== Hydroxyindoleacetic acid ==

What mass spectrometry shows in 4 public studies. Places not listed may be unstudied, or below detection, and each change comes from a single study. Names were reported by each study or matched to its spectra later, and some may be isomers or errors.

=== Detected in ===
blood serum (Mus musculus) | 2 studies
blood plasma (Homo sapiens) | 1 study
blood plasma (Rattus norvegicus) | 1 study
hippocampus (Rattus norvegicus) | 1 study
gastrocnemius muscle (Rattus norvegicus) | 1 study
lung (Rattus norvegicus) | 1 study
brown adipose tissue (Rattus norvegicus) | 1 study
white adipose tissue (Rattus norvegicus) | 1 study
kidney (Rattus norvegicus) | 1 study
heart (Rattus norvegicus) | 1 study

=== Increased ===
septic shock vs ambulatory controls, in plasma from adult humans: 1.6-fold (n=19)

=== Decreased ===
TgLC vs TgL mice after tamoxifen, both fasted, in serum of adult mice: 5.2-fold (n=4)
8 weeks of endurance training vs sedentary control, in lung of adult male F344 rats: 3.3-fold (n=5)